**Whole-cell proteome of Saccharomyces cerevisiae wild-type and pam16-1 mitochondrial import mutant cells (rows 1–188 of 944)**

Baker's yeast cells of a laboratory background strain and the pam16-1 mutant were grown in minimal medium with glycerol and a trace of glucose, then lysed and digested for whole-cell proteomics. Pam16 is a subunit of the import motor of the inner-membrane presequence translocase, which pulls precursor proteins made on cytosolic ribosomes into the mitochondrial matrix. The pam16-1 allele is temperature-sensitive and accumulates unprocessed mitochondrial precursors at the restrictive temperature. This page pools both strains into one profile of what the cells contain.

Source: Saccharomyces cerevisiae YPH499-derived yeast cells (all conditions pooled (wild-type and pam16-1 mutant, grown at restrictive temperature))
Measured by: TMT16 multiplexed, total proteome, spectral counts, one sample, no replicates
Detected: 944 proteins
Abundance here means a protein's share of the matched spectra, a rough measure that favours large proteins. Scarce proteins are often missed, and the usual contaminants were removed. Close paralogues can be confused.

Glyceraldehyde-3-phosphate dehydrogenase 3 (TDH3)  2.3%
Enolase 2 (ENO2)  1.7%
Pyruvate decarboxylase isozyme 1 (PDC1/PDC5/PDC6/…)  1%
Fructose-bisphosphate aldolase (FBA1)  1%
Phosphoglycerate kinase (PGK1)  0.95%
Elongation factor 1-alpha (TEF1)  0.75%
Alcohol dehydrogenase 1 (ADH1)  0.73%
Peroxiredoxin AHP1 (AHP1)  0.7%
Heat shock protein SSA1 (SSA1)  0.69%
Aconitate hydratase, mitochondrial (ACO1)  0.62%
Pyruvate kinase 1 (CDC19)  0.59%
Ribosome-associated molecular chaperone SSB1 (SSB1)  0.52%
Glyceraldehyde-3-phosphate dehydrogenase 1 (TDH1)  0.49%
5-methyltetrahydropteroyltriglutamate--homocysteine methyltransferase (MET6)  0.47%
Malate dehydrogenase, mitochondrial (MDH1)  0.47%
Phosphoglycerate mutase 1 (GPM1)  0.47%
Triosephosphate isomerase (TPI1)  0.47%
Hexokinase-2 (HXK2)  0.45%
Polyadenylate-binding protein, cytoplasmic and nuclear (PAB1)  0.45%
Magnesium-activated aldehyde dehydrogenase, cytosolic (ALD6)  0.45%
3-isopropylmalate dehydratase (LEU1)  0.45%
Enolase 1 (ENO1)  0.44%
ATP synthase subunit beta, mitochondrial (ATP2)  0.43%
Heat shock protein 60, mitochondrial (HSP60)  0.43%
Import motor subunit, mitochondrial (SSC1/ECM10)  0.41%
Potassium-activated aldehyde dehydrogenase, mitochondrial (ALD4)  0.41%
12 kDa heat shock protein (HSP12)  0.4%
Glucokinase-1 (GLK1)  0.4%
Cytochrome b-c1 complex subunit 2, mitochondrial (QCR2)  0.4%
Large ribosomal subunit protein uL4A (RPL4A)  0.39%
Dihydrolipoyl dehydrogenase, mitochondrial (LPD1)  0.39%
Phosphoenolpyruvate carboxykinase (ATP) (PCK1)  0.39%
Ketol-acid reductoisomerase, mitochondrial (ILV5)  0.38%
Non-selective voltage-gated ion channel 1 (POR1)  0.38%
Glyceraldehyde-3-phosphate dehydrogenase 2 (TDH2)  0.37%
Small ribosomal subunit protein uS19 (RPS15)  0.37%
Adenylate kinase (ADK1)  0.37%
Heat shock protein STI1 (STI1)  0.36%
NADH-cytochrome b5 reductase 2 (MCR1)  0.35%
2-isopropylmalate synthase (LEU4/LEU9)  0.35%
Acetolactate synthase catalytic subunit, mitochondrial (ILV2)  0.35%
Heat shock protein 26 (HSP26)  0.35%
ATP synthase subunit alpha, mitochondrial (ATP1)  0.35%
Peptidyl-prolyl cis-trans isomerase (CPR1)  0.35%
Large ribosomal subunit protein eL8B (RPL8B)  0.35%
Cystathionine beta-synthase (CYS4)  0.35%
S-adenosylmethionine synthase 2 (SAM2)  0.34%
Serine hydroxymethyltransferase, cytosolic (SHM2)  0.34%
Suppressor protein STM1 (STM1)  0.33%
Small ribosomal subunit protein eS19A (RPS19A/RPS19B)  0.32%
V-type proton ATPase catalytic subunit A (VMA1)  0.31%
Actin (ACT1)  0.31%
Heat shock protein homolog SSE1 (SSE1)  0.3%
Isocitrate lyase (ICL1)  0.3%
Inositol-3-phosphate synthase (INO1)  0.3%
Small ribosomal subunit protein uS10 (RPS20)  0.28%
Elongation factor 1-beta (EFB1)  0.28%
Small ribosomal subunit protein eS17A (RPS17A/RPS17B)  0.28%
Eukaryotic translation initiation factor 4B (TIF3)  0.27%
Cys-Gly metallodipeptidase DUG1 (DUG1)  0.27%
Protein SIP18 (SIP18)  0.26%
Protein disulfide-isomerase (PDI1)  0.26%
Hexokinase-1 (HXK1)  0.26%
Cerevisin (PRB1)  0.26%
Ornithine aminotransferase (CAR2)  0.26%
Mannose-1-phosphate guanyltransferase (PSA1)  0.26%
Cystathionine gamma-lyase (CYS3)  0.26%
Large ribosomal subunit protein uL14A (RPL23A/RPL23B)  0.26%
Isocitrate dehydrogenase [NAD] subunit 1, mitochondrial (IDH1)  0.26%
Elongation factor 2 (EFT1)  0.26%
Uncharacterized protein YGR130C (YGR130C)  0.25%
Superoxide dismutase [Cu-Zn] (SOD1)  0.25%
V-type proton ATPase subunit B (VMA2)  0.25%
Dihydroxy-acid dehydratase, mitochondrial (ILV3)  0.25%
Glucose-6-phosphate isomerase (PGI1)  0.24%
Small ribosomal subunit protein uS5 (RPS2)  0.24%
Large ribosomal subunit protein uL30A (RPL7A/RPL7B)  0.24%
Homocysteine/cysteine synthase (MET17)  0.24%
Small ribosomal subunit protein eS21A (RPS21A)  0.24%
Branched-chain-amino-acid aminotransferase, mitochondrial (BAT1)  0.24%
Cytochrome b-c1 complex subunit 1, mitochondrial (COR1)  0.24%
Ribosome-associated complex subunit SSZ1 (SSZ1)  0.24%
Small ribosomal subunit protein eS7A (RPS7A)  0.23%
Large ribosomal subunit protein uL2A (RPL2A/RPL2B)  0.23%
Large ribosomal subunit protein uL11A (RPL12A/RPL12B)  0.23%
Ubiquitin-ribosomal protein eS31 fusion protein (RPS31)  0.23%
Succinate--CoA ligase [ADP-forming] subunit alpha, mitochondrial (LSC1)  0.23%
Small ribosomal subunit protein uS3 (RPS3)  0.23%
Elongation factor Tu, mitochondrial (TUF1)  0.23%
Small ribosomal subunit protein RACK1 (ASC1)  0.22%
Saccharopepsin (PEP4)  0.22%
Acetyl-CoA hydrolase (ACH1)  0.22%
Small ribosomal subunit protein uS7 (RPS5)  0.22%
Adenosine kinase (ADO1)  0.22%
Fumarate hydratase, mitochondrial (FUM1)  0.22%
Cell division control protein 48 (CDC48)  0.22%
Small glutamine-rich tetratricopeptide repeat-containing protein 2 (SGT2)  0.22%
Glutathione-independent glyoxalase HSP31 (HSP31)  0.22%
Citrate synthase, mitochondrial (CIT1)  0.22%
Inorganic pyrophosphatase (IPP1)  0.22%
Phospho-2-dehydro-3-deoxyheptonate aldolase, tyrosine-inhibited (ARO4)  0.22%
Aminopeptidase Y (APE3)  0.22%
NADPH dehydrogenase 2 (OYE2)  0.22%
rRNA 2'-O-methyltransferase fibrillarin (NOP1)  0.22%
Alcohol dehydrogenase 2 (ADH2)  0.21%
C-1-tetrahydrofolate synthase, cytoplasmic (ADE3)  0.21%
Acetyl-coenzyme A synthetase 2 (ACS2)  0.21%
Malate synthase 2 (DAL7/MLS1)  0.21%
Malate dehydrogenase, peroxisomal (MDH3)  0.21%
ATP synthase subunit gamma, mitochondrial (ATP3)  0.2%
Glycerol 2-dehydrogenase (NADP(+)) (GCY1)  0.2%
Single-stranded nucleic acid-binding protein (SBP1)  0.2%
NADPH-dependent alpha-keto amide reductase (YDL124W)  0.2%
Small ribosomal subunit protein eS4A (RPS4A/RPS4B)  0.2%
Small ribosomal subunit protein uS11A (RPS14A/RPS14B)  0.2%
2-oxoglutarate dehydrogenase, mitochondrial (KGD1)  0.2%
NADP-specific glutamate dehydrogenase 1 (GDH1)  0.2%
Small ribosomal subunit protein uS9A (RPS16A/RPS16B)  0.2%
tRNA-aminoacylation cofactor ARC1 (ARC1)  0.2%
Mannose-6-phosphate isomerase (PMI40)  0.19%
Protein SIS1 (SIS1)  0.19%
Large ribosomal subunit protein uL1A (RPL1A/RPL1B)  0.19%
Invertase 2 (SUC2)  0.19%
Large ribosomal subunit protein uL24A (RPL26A/RPL26B)  0.19%
Large ribosomal subunit protein uL16 (RPL10)  0.19%
Inosine-5'-monophosphate dehydrogenase 3 (IMD3)  0.18%
ATP synthase subunit 5, mitochondrial (ATP5)  0.18%
Bifunctional purine biosynthesis protein ADE17 (ADE17)  0.18%
Eisosome protein 1 (EIS1)  0.18%
Serine/arginine (SR)-type shuttling mRNA binding protein NPL3 (NPL3)  0.18%
Eukaryotic translation initiation factor 5A-2 (ANB1/HYP2)  0.18%
Meiotic sister chromatid recombination protein 1 (MSC1)  0.18%
Transketolase 1 (TKL1)  0.18%
Protein BMH2 (BMH2)  0.18%
Acetyl-CoA acetyltransferase (ERG10)  0.18%
Saccharopine dehydrogenase [NADP(+), L-glutamate-forming] (LYS9)  0.18%
Nuclear localization sequence-binding protein (NSR1)  0.18%
Glucan 1,3-beta-glucosidase (BGL2)  0.18%
Sphingolipid long chain base-responsive protein PIL1 (PIL1)  0.18%
Large ribosomal subunit protein eL31A (RPL31A)  0.18%
Flavohemoprotein (YHB1)  0.18%
Glutaredoxin-2 (GRX2)  0.18%
Argininosuccinate synthase (ARG1)  0.18%
Large ribosomal subunit protein uL5A (RPL11A/RPL11B)  0.18%
Stationary phase protein 4 (SPG4)  0.18%
Small ribosomal subunit protein eS1B (RPS1B)  0.17%
Protein ARG5,6, mitochondrial (ARG5,6)  0.17%
Small ribosomal subunit protein uS2A (RPS0A/RPS0B)  0.17%
Phosphomannomutase (SEC53)  0.17%
Protein MMF1, mitochondrial (MMF1)  0.17%
Homoserine dehydrogenase (HOM6)  0.17%
Large ribosomal subunit protein eL13B (RPL13B)  0.17%
Small ribosomal subunit protein eS6A (RPS6A/RPS6B)  0.17%
Peroxiredoxin PRX1, mitochondrial (PRX1)  0.17%
Peptidyl-prolyl cis-trans isomerase C, mitochondrial (CPR3)  0.17%
ADP,ATP carrier protein 1 (AAC1/AAC3/PET9)  0.17%
Thioredoxin-1 (TRX1)  0.17%
Thioredoxin reductase 1 (TRR1)  0.17%
Malate dehydrogenase, cytoplasmic (MDH2)  0.16%
Small ribosomal subunit protein eS24A (RPS24A/RPS24B)  0.16%
Serine hydroxymethyltransferase, mitochondrial (SHM1)  0.16%
Transcriptional modulator WTM1 (WTM1)  0.16%
Large ribosomal subunit protein uL18 (RPL5)  0.16%
Peroxiredoxin TSA1 (TSA1)  0.16%
Serine--tRNA ligase, cytoplasmic (SES1)  0.16%
Protein GVP36 (GVP36)  0.16%
Isocitrate dehydrogenase [NAD] subunit 2, mitochondrial (IDH2)  0.16%
Heat shock protein 104 (HSP104)  0.16%
Actin-binding protein (ABP1)  0.16%
Dihydroorotate dehydrogenase (fumarate) (URA1)  0.16%
26S proteasome regulatory subunit 6A (RPT5)  0.16%
Arginine biosynthesis bifunctional protein ArgJ, mitochondrial (ARG7)  0.16%
Uncharacterized protein YNL134C (YNL134C)  0.16%
Succinate dehydrogenase [ubiquinone] flavoprotein subunit 2, mitochondrial (YJL045W/SDH1)  0.16%
Thiosulfate:glutathione sulfurtransferase (RDL1)  0.15%
Large ribosomal subunit protein uL6A (RPL9A)  0.15%
ATP synthase subunit delta, mitochondrial (ATP16)  0.15%
6-phosphogluconate dehydrogenase, decarboxylating 1 (GND1/GND2)  0.15%
Pyruvate dehydrogenase E1 component subunit alpha, mitochondrial (PDA1)  0.15%
Heat shock protein homolog SSE2 (SSE2)  0.15%
ATP-dependent RNA helicase DBP2 (DBP2)  0.15%
Tropomyosin-1 (TPM1)  0.15%
Family of serine hydrolases 1 (FSH1)  0.14%
Asparagine synthetase [glutamine-hydrolyzing] 1 (ASN1)  0.14%
Large ribosomal subunit protein uL10 (RPP0)  0.14%
Large ribosomal subunit protein P2B (RPP2B)  0.14%
Arginase (CAR1)  0.14%
Fumarate reductase 1 (FRD1)  0.14%

Glycolytic enzymes such as TDH3, ENO2, FBA1 and PGK1 lead the list, followed by the translation elongation factor TEF1 and cytosolic chaperones. Many mitochondrial proteins rank high, including aconitase, malate dehydrogenase, ATP synthase subunits and cytochrome bc1 complex subunit 2, along with the gluconeogenic enzyme PCK1. This pattern fits cells respiring on a non-fermentable carbon source such as glycerol. Values are each protein's share of the total signal in a single profile pooled across both strains, not absolute amounts.